**Os01g0752200, 3-hydroxyisobutyryl-CoA hydrolase in Oryza sativa**

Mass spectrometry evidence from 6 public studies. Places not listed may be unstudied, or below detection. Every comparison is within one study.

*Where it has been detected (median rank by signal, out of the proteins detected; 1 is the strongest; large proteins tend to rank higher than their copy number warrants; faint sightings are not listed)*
• leaf; #1100 of 7700 (4 studies, 810 to 1700)
• shoot (Oryza sativa with Rhizoctonia solani); #1100 of 4300 (1 study)
• seedling; #1200 of 4200 (1 study)
• shoot; #1300 of 4300 (1 study)
• seed; #4200 of 6000 (1 study)

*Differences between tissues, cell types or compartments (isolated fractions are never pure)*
• seed vs leaf — Oryza sativa — 8-fold lower (n=3)